**LY75 Lymphocyte antigen 75 in Homo sapiens**

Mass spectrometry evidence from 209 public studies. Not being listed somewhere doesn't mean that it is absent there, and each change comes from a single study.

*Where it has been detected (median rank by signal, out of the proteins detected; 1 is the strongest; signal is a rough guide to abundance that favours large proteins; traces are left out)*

* RC-K8 cells  rank 130 of 7800 (1 study)
* monocyte-derived mature dendritic cells  rank 190 of 3900 (1 study)
* mature monocyte-derived dendritic cells  rank 200 of 3800 (1 study)
* monocyte-derived mature dendritic cells (Homo sapiens with Human alphaherpesvirus 1)  rank 270 of 3900 (1 study)
* mature monocyte-derived dendritic cells (Homo sapiens with human herpesvirus 2)  rank 280 of 3800 (1 study)
* monocyte-derived mature dendritic cells (Homo sapiens with Human alphaherpesvirus 2)  rank 280 of 3900 (1 study)
* mature monocyte-derived dendritic cells (Homo sapiens with human herpesvirus 1)  rank 280 of 3800 (1 study)
* JJN-3 cells  rank 760 of 8400 (1 study)
* A-498 cells  rank 900 of 7400 (1 study)
* acute myeloid leukemia cells  rank 850 of 4300 (1 study)
* bile duct  rank 960 of 4600 (1 study)
* ME-1 cells  rank 1100 of 5800 (1 study)
* SD-1 cells  rank 1100 of 5700 (1 study)
* enteroids  rank 1200 of 6300 (1 study)
* KM12 cells  rank 980 of 4300 (1 study)
* skin tumor  rank 1300 of 6500 (1 study)
* 3D intestinal model  rank 530 of 1100 (1 study)
* synovial membrane  rank 1400 of 7000 (1 study)
* T2 cells  rank 1200 of 4700 (1 study)
* HMy2.C1R cells  rank 1500 of 7700 (1 study)
* lymphoblastoid cells  rank 1100 of 3600 (2 studies, 640 to 1500)
* LS1034 cells  rank 1700 of 7900 (1 study)
* chorionic villi  rank 740 of 1500 (1 study)
* peripheral blood AML blasts  rank 1400 of 5500 (1 study)
* intermediate monocytes  rank 1200 of 4100 (1 study)
* AML blasts  rank 1500 of 5800 (2 studies, 1200 to 1700)
* NCI-H929 cells  rank 1900 of 8500 (1 study)
* macrophages  rank 1300 of 3900 (1 study)
* pleura  rank 1600 of 5500 (1 study)
* intestinal organoid monolayers (Homo sapiens with microbial community)  rank 1700 of 6300 (1 study)
* MM.1S cells  rank 1800 of 6900 (4 studies, 990 to 2900)
* peripheral blood leukemia cells  rank 1600 of 5600 (3 studies, 1500 to 1700)
* colon organoids  rank 1300 of 3300 (3 studies, 950 to 3500)
* intestinal epithelial cell monolayers  rank 1600 of 5500 (1 study)
* nasal mucosa  rank 1400 of 4000 (1 study)
* OCI-AML2 cells  rank 1700 of 6100 (1 study)
* bronchoalveolar lavage fluid  rank 1000 of 2000 (1 study)
* 3D intestinal model (Homo sapiens with Entamoeba histolytica)  rank 800 of 1200 (1 study)
* CD34+ hematopoietic stem/progenitor cells  rank 2000 of 7000 (1 study)
* MOLM-13 cells  rank 1800 of 5800 (3 studies, 1200 to 6300)
* monocyte-derived macrophages  rank 1700 of 5000 (4 studies, 1100 to 3800)
* SKM-1 cells  rank 1900 of 6000 (1 study)
* Calu-3 cells (Homo sapiens with Severe acute respiratory syndrome coronavirus 2)  rank 2100 of 7400 (4 studies, 1700 to 3100)
* naive T cells  rank 1900 of 5400 (1 study)
* blood neutrophils  rank 1700 of 3800 (5 studies, 720 to 2900)
* dermal microvascular endothelial cells  rank 2200 of 6500 (1 study)
* colorectal cancer organoids  rank 2200 of 6200 (3 studies, 830 to 2700)
* Caco-2 cells  rank 1900 of 4900 (4 studies, 790 to 3100)
* OCI-AML3 cells  rank 2100 of 6000 (1 study)
* CD4+CCR6+ T cells  rank 2000 of 5000 (1 study)
* ileum  rank 1700 of 3500 (1 study)
* iPSC-derived microglia  rank 2300 of 6700 (2 studies)
* intestine  rank 1300 of 2200 (1 study)
* bone marrow  rank 1800 of 3800 (2 studies, 700 to 2900)
* Capan-2 cells  rank 2000 of 4900 (1 study)
* memory T cells  rank 2200 of 5500 (1 study)
* KM12L4a cells  rank 2200 of 5600 (1 study)
* KM12C cells  rank 2400 of 6800 (1 study)
* HPAF-II cells  rank 2100 of 4900 (1 study)
* OCI-AML5 cells  rank 2300 of 5900 (1 study)
* peripheral blood leukocytes  rank 1900 of 4100 (1 study)
* Calu-3 cells  rank 2700 of 7400 (2 studies, 2200 to 3200)
* peripheral blood mononuclear cells  rank 2400 of 5900 (3 studies, 1800 to 2700)
* pancreatic tumor  rank 2800 of 7600 (1 study)
* tonsil  rank 2300 of 5000 (1 study)
* hepatocytes  rank 2300 of 5100 (1 study)
* RS4;11 cells  rank 2500 of 5800 (1 study)
* blood platelets  rank 2100 of 4100 (1 study)
* CD34+ bone marrow cells  rank 2100 of 4100 (1 study)
* SIG-M5 cells  rank 2500 of 5800 (1 study)
* liver  rank 2400 of 5000 (4 studies, 2100 to 3400)
* urinary bladder  rank 1800 of 3100 (2 studies, 720 to 3000)
* QH cells  rank 2000 of 3500 (1 study)
* induced hepatocytes  rank 2600 of 5900 (1 study)
* MDA-MB-468 cells  rank 3200 of 8800 (2 studies, 2600 to 3700)
* 3D bone model  rank 2000 of 3300 (1 study)
* SU.86.86 cells  rank 3000 of 7900 (1 study)
* colon mucosa  rank 2300 of 4600 (2 studies, 2100 to 2500)
* bone marrow plasma cells  rank 2200 of 3900 (1 study)
* jejunal enterocytes  rank 2700 of 6200 (1 study)
* LP-1 cells  rank 3100 of 8100 (1 study)
* Mono-Mac-6 cells  rank 2700 of 6000 (1 study)
* THP-1 cells  rank 2700 of 6100 (8 studies, middle half 1600 to 3700)
* MV4-11 cells  rank 2900 of 6700 (2 studies, 2000 to 3700)
* aortic endothelial cells  rank 2100 of 3700 (1 study)
* BxPC-3 cells  rank 2100 of 3400 (2 studies)
* CD4+ T cells  rank 3200 of 7700 (2 studies, 1900 to 4500)
* pelvis  rank 2700 of 5400 (1 study)
* EOL-1 cells  rank 2900 of 5900 (1 study)
* T cells  rank 2400 of 4000 (3 studies, 2000 to 3700)
* lung tumor  rank 2600 of 4700 (1 study)
* OCI-Ly1 cells  rank 3400 of 7900 (1 study)
* Kasumi-1 cells  rank 2800 of 5200 (2 studies, 2500 to 3000)
* Ramos cells  rank 3100 of 6700 (2 studies, 3000 to 3300)
* liver metastasis  rank 3200 of 7000 (1 study)
* AML cells  rank 2900 of 5800 (4 studies, 2200 to 4300)
* Burkitt lymphoma tumor  rank 2700 of 4900 (1 study)
* blood outgrowth endothelial cells  rank 3500 of 8300 (1 study)
* patient-derived tumoroids  rank 3200 of 6600 (1 study)
* mobilized peripheral blood CD34+ cells  rank 3500 of 8300 (1 study)
* placenta barrier model  rank 3300 of 7000 (1 study)
* thoracic aorta  rank 3200 of 6800 (1 study)
* induced regulatory T cells  rank 2300 of 3500 (1 study)
* endothelial colony forming cells  rank 3600 of 8300 (1 study)
* umbilical vein endothelial cells  rank 3200 of 6500 (1 study)
* pancreatic stroma  rank 2900 of 5300 (1 study)
* bronchial epithelial cells  rank 2400 of 3700 (1 study)
* PL-21 cells  rank 3100 of 5700 (1 study)
* HT-29 cells  rank 3900 of 9100 (3 studies, 2700 to 5600)
* melanoma  rank 3500 of 7300 (1 study)
* colon  rank 2700 of 4400 (3 studies, 2300 to 2800)
* ovarian tumor  rank 3600 of 7700 (2 studies, 3200 to 3900)
* MM6 cells  rank 3200 of 5900 (1 study)
* leukemic stem/progenitor cells  rank 3600 of 7800 (1 study)
* vertebra  rank 3100 of 5700 (1 study)
* KYSE-270 cells  rank 3800 of 8300 (1 study)
* colorectal tumor  rank 3200 of 6100 (3 studies, 2000 to 3400)
* thyroid gland  rank 2600 of 4000 (1 study)
* Caco-2 cells (Homo sapiens with Severe acute respiratory syndrome coronavirus 2)  rank 3000 of 5100 (4 studies, 2400 to 3100)
* jejunal enteroids  rank 3400 of 6700 (1 study)
* esophagus  rank 3200 of 6000 (1 study)
* ML-2 cells  rank 3200 of 5800 (1 study)
* iPSC-derived macrophages  rank 4100 of 9100 (1 study)
* HPAC cells  rank 3400 of 6100 (1 study)
* PLB-985 cells  rank 3300 of 5900 (1 study)
* OV231 cells  rank 3700 of 7200 (1 study)
* SW1463 cells  rank 4000 of 8600 (1 study)
* cultured cancer cells  rank 4100 of 8300 (1 study)
* metastatic pancreatic ductal adenocarcinoma tumor  rank 3700 of 7000 (1 study)
* jejunal mucosa  rank 3600 of 6400 (1 study)
* colorectal adenoma  rank 3300 of 5200 (2 studies, 3200 to 3300)
* transplanted colon organoids  rank 3700 of 6700 (1 study)
* NB4 cells  rank 3500 of 6000 (1 study)
* KM12SM cells  rank 3800 of 6700 (1 study)
* lung  rank 3900 of 7300 (2 studies, 3800 to 4100)
* colon goblet cells  rank 3800 of 6800 (1 study)
* craniopharyngioma  rank 3400 of 5300 (1 study)
* exocrine pancreas parenchyma  rank 3600 of 5900 (1 study)
* HAP1 cells  rank 4000 of 7100 (2 studies, 3400 to 4600)
* OVCAR-3 cells  rank 4100 of 7300 (1 study)
* SEM cells  rank 4300 of 8100 (1 study)
* GP2d cells  rank 4000 of 6700 (1 study)
* pelvis bone marrow  rank 3600 of 5500 (1 study)
* skin  rank 3600 of 5300 (2 studies, 3500 to 3700)
* PEO1 cells  rank 3900 of 6300 (1 study)
* CD4+ CAR-T cells  rank 3500 of 5100 (1 study)
* pancreatic cancer cells  rank 4100 of 6300 (1 study)
* head and neck squamous cell carcinoma tumor  rank 5000 of 9200 (1 study)
* U-937 cells  rank 4000 of 5800 (1 study)
* kidney cortex  rank 4100 of 6200 (1 study)
* CD8+ CAR-T cells  rank 4200 of 6400 (1 study)
* HFFF-TERT fibroblasts (Homo sapiens with human cytomegalovirus)  rank 4000 of 5800 (1 study)
* KG-1a cells  rank 4100 of 6000 (1 study)
* tumor  rank 4300 of 6200 (1 study)
* DAOY cells  rank 4600 of 7000 (1 study)
* MIA PaCa-2 cells  rank 5200 of 8600 (1 study)
* lymphoma cell lines  rank 5900 of 9100 (1 study)
* SNU-C5 cells (Homo sapiens with Escherichia coli)  rank 5900 of 9100 (1 study)
* HT-1080 cells  rank 5900 of 8900 (1 study)
* kidney tubular epithelial cells  rank 6300 of 9200 (1 study)
* Merkel cell carcinoma xenograft tumor (Homo sapiens with Mus musculus)  rank 7200 of 11000 (1 study)
* Huh7 cells  rank 7300 of 11000 (1 study)

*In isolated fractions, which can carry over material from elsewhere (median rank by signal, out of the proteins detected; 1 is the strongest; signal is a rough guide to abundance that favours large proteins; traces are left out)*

* plasma cells, cell surface  rank 9 of 3500 (1 study)
* B cells, cell surface  rank 3 of 380 (1 study)
* B cells, cell surface (Homo sapiens with Human gammaherpesvirus 4)  rank 4 of 410 (1 study)
* THP-1 cells, cell surface  rank 7 of 540 (1 study)
* EBV B lymphoblastoid cells, cell surface  rank 28 of 2700 (1 study)
* monocytes, cell surface  rank 12 of 500 (1 study)
* TOM-1 cells, cell surface  rank 40 of 2300 (1 study)
* BV-173 cells, cell surface  rank 53 of 2500 (1 study)
* ARH-77 cells, cell surface  rank 56 of 2500 (1 study)
* CD138+ myeloma plasma cells, cell surface  rank 31 of 510 (1 study)
* RS4;11 cells, cell surface  rank 78 of 2600 (1 study)
* B-ALL cell lines, cell surface  rank 47 of 750 (1 study)
* KOPN-8 cells, cell surface  rank 96 of 2100 (1 study)
* Caco-2 cells, membranes  rank 130 of 2600 (1 study)
* CD14+ monocytes, cell surface  rank 60 of 500 (1 study)
* SEM cells, cell surface  rank 140 of 2400 (1 study)
* REH cells, cell surface  rank 150 of 2300 (1 study)
* myeloma cell lines, cell surface  rank 110 of 850 (1 study)
* DiFi cells, supermeres  rank 130 of 1100 (2 studies, 110 to 160)
* CD4+ T cells, cell surface  rank 84 of 420 (1 study)
* L363 cells, cell surface  rank 270 of 3000 (1 study)
* RPMI 8226 cells, cell surface  rank 290 of 2900 (2 studies, 230 to 350)
* pancreatic cancer cell lines, cell surface  rank 420 of 3600 (1 study)
* MOLM-14 cells, extracellular vesicles  rank 390 of 2800 (1 study)
* DiFi cells, extracellular nanoparticles  rank 270 of 1300 (1 study)
* Caco-2 cells, culture medium  rank 440 of 2200 (1 study)
* BEL-1 cells, cell surface  rank 460 of 2300 (1 study)
* LS1034 cells, culture medium  rank 850 of 5700 (1 study)
* HPDE cells, culture medium  rank 500 of 2000 (1 study)
* MM.1S cells, cell surface  rank 620 of 2900 (1 study)
* cerebral cortex, microvessels  rank 1400 of 6100 (1 study)

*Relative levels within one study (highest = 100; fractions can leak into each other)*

* large intestine cancer cell lines 100, pleura cancer cell lines 91, stomach cancer cell lines 68, pancreas cancer cell lines 64, down to biliary tract cancer cell lines 11
* Kupffer cells 100, hepatocytes 75
* HT-29 cells 100, induced pluripotent stem cells 9, RKO cells 4
* EBV B lymphoblastoid cells cell surface 100, TOM-1 cells cell surface 96, BV-173 cells cell surface 45, RS4;11 cells cell surface 31, down to SUP-B15 cells cell surface 1
* ME-1 cells 100, SD-1 cells 95, MM1 cells 63, OCI-AML2 cells 51, down to HEL92.1.7 cells 2
* COG-LL-356h cells 100, COG-LL-355h cells 85, CCRF-SB cells 83, Kasumi-10 cells 80, down to A3 cells 23
* SU.86.86 cells 100, KYSE-270 cells 63
* Caco-2 cells membranes 100
* HPAC cells 100, Panc 10.05 cells 49, MIA PaCa-2 cells 3, AsPC-1 cells 3, down to PANC-1 cells 1

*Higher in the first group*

* gefitinib (48 h) vs untreated, both with control siRNA — human A431 epidermoid carcinoma cells — 1.3x (n=3)
* 7 h after BCR stimulation vs before stimulation — primary chronic lymphocytic leukemia B cells from peripheral blood of patients, cultured ex vivo — 3.1x (n=6)
* 12 h after BCR stimulation vs before stimulation — primary chronic lymphocytic leukemia B cells from peripheral blood of patients, cultured ex vivo — 9x (n=6)
* 24 h after BCR stimulation vs before stimulation — primary chronic lymphocytic leukemia B cells from peripheral blood of patients, cultured ex vivo — 22x (n=6)
* 48 h after BCR stimulation vs before stimulation — primary chronic lymphocytic leukemia B cells from peripheral blood of patients, cultured ex vivo — 37x (n=6)
* 96 h after BCR stimulation vs before stimulation — primary chronic lymphocytic leukemia B cells from peripheral blood of patients, cultured ex vivo — 35x (n=6)
* neoplastic parenchyma vs histologically healthy acinar parenchyma — microdissected parenchymal regions of pancreas from pancreatic ductal adenocarcinoma patients — 2.7x (n=9)
* IFNγ plus LPS (48 h) vs untreated — macrophages differentiated from human induced pluripotent stem cells — quantified only in M1 IFNγ+LPS (n=3)
* IFNγ plus LPS vs IL-4 (48 h) — macrophages differentiated from human induced pluripotent stem cells — quantified only in M1 IFNγ+LPS (n=3)
* day 11 of differentiation vs day 0 iPSCs — human Ff-I01 iPSCs differentiated into hepatocyte-like cells in 2D culture — 9.2x (n=3)
* day 13 of differentiation vs day 0 iPSCs — human Ff-I01 iPSCs differentiated into hepatocyte-like cells in 2D culture — 35x (n=3)
* day 17 of differentiation vs day 0 iPSCs — human Ff-I01 iPSCs differentiated into hepatocyte-like cells in 2D culture — 67x (n=2)
* day 21 of differentiation vs day 0 iPSCs — human Ff-I01 iPSCs differentiated into hepatocyte-like cells in 2D culture — 42x (n=3)
* apical-out suspension culture vs Matrigel culture, both in differentiation medium for 6 days — human jejunal enteroids derived from adult stem cells — 1.7x (n=4)
* pitavastatin (24 h) vs DMSO, in BRAF-inhibitor resistant cells — human K029A melanoma cells — 1.5x (n=3)
* classical Hodgkin lymphoma cells vs small lymphocytic lymphoma cells — laser-microdissected cells from FFPE lymph node tissue of a patient with composite lymphoma — quantified only in cHL (n=4, technical repeats)
* M1 macrophages vs monocytes — monocyte-derived myeloid cells from healthy human blood donors vs monocytes from healthy human blood donors — 3.1x (n=3)
* DOT1L inhibitor plus EZH2 inhibitor vs DMSO — human OCI-Ly8 diffuse large B cell lymphoma cells — 1.7x (n=4)
* RMC-7977 (168 h) vs DMSO — human PANC-1 pancreatic cancer cells — quantified only in RASi 168 h (n=3)
* 500 nM brequinar (7 days) vs DMSO — human PaTu-8902 pancreatic cancer cells — 1.8x (n=3)
* MVA infection (12 h) vs mock-infected (12 h) — PMA-differentiated human THP-1 macrophages — 1.4x (n=2)
* MVA infection with cytosine arabinoside (12 h) vs mock-infected (12 h) — PMA-differentiated human THP-1 macrophages — 1.3x (n=2)

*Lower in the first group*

* EBV infection (2 days) vs uninfected — primary B cells isolated from human peripheral blood and cultured — 1.4x (n=3)
* EBV infection (4 days) vs uninfected — primary B cells isolated from human peripheral blood and cultured — 1.7x (n=3)
* EBV infection (7 days) vs uninfected — primary B cells isolated from human peripheral blood and cultured — 1.6x (n=3)
* late basophilic stage vs proerythroblast/early basophilic stage — FACS-sorted erythroid cells from in vitro differentiation of human CD34+ hematopoietic stem and progenitor cells — 1.6x (n=4)
* iPSC 201B7 vs parental dermal fibroblasts — human induced pluripotent stem cells 201B7 vs human dermal fibroblasts HDF1388 in culture — 9.6x (n=3)
* chronic BRAF-inhibitor resistant vs parental, both DMSO-treated — human K029A melanoma cells — 2.8x (n=3)
* CD44 siRNA knockdown vs control — human MDA-MB-468 breast cancer cells — 1.3x (n=3)
* interferon gamma (M1 polarisation) vs M-CSF-only control — surface proteins of human monocyte-derived macrophages differentiated in culture from CD14+ blood monocytes — 1.5x (n=2)
* CAF-induced MDSC vs immature dendritic cells — monocyte-derived myeloid cells from healthy human blood donors — 10x (n=3)
* compound T (48 h) vs DMSO — human PC3 cells — 2.1x (n=3)
* CTCF degradation by IAA (48 h) vs untreated — human SEM B-cell acute lymphoblastic leukemia cells carrying an auxin-inducible degron on CTCF — 1.4x (n=3)
* chronic vs acute stimulation at day 6 — in vitro stimulated primary human T cells — 3.7x (n=3)
* chronic vs acute stimulation at day 8 — in vitro stimulated primary human T cells — 2.3x (n=3)
* PMA-differentiated M0 macrophages vs undifferentiated THP-1 monocytes — PMA-differentiated human THP-1 macrophages vs human THP-1 cells — 1.6x (n=3)

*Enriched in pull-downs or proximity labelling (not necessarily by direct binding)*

* galectin-9 IP vs isotype IgG IP — anti-galectin-9 immunoprecipitates from human monocyte-derived dendritic cells vs anti-IgG isotype control immunoprecipitates from human monocyte-derived dendritic cells — 30x (n=3)
* Ac4GalNAz-labelled pull-down vs vehicle (DMSO) pull-down — streptavidin pull-downs of newly synthesized extracellular matrix proteins from human NCI-H358 lung carcinoma cells grown in decellularized rat lung scaffolds — quantified only in scaffold Ac4GalNAz (n=3)

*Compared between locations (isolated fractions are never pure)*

* membrane/organelle fraction vs cytosol, resting cells — Homo sapiens CD4+ T cells — 3.3x higher (n=3)
* exomeres vs extracellular vesicle pellet, 3D culture — conditioned medium of human DiFi colorectal cancer cells — 9.9x higher (n=3)
* supermeres vs extracellular vesicle pellet, 3D culture — conditioned medium of human DiFi colorectal cancer cells — 4.8x higher (n=3)
* hepatic stellate cells vs hepatocytes — Homo sapiens — quantified only in Hepatocytes (n=3)
* HT-29 cells vs iPSCs — Homo sapiens — 12x higher (n=3)
* RS4;11 B-ALL cells vs EBV B lymphoblastoid cells — Homo sapiens cell surface — 2.5x lower (n=3)
* skull vs pelvis — Homo sapiens — 1.5x lower (n=15)

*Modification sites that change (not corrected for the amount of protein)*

* S1703 phosphorylation (O60449): 10% serum (10 min) vs untreated — human HaCaT cells — 14x higher (n=4)
* S1719 phosphorylation (O60449): CRP-XL (10 µg/ml, 5 min) vs resting — washed blood platelets from healthy adult volunteers — 1.6x lower (n=5)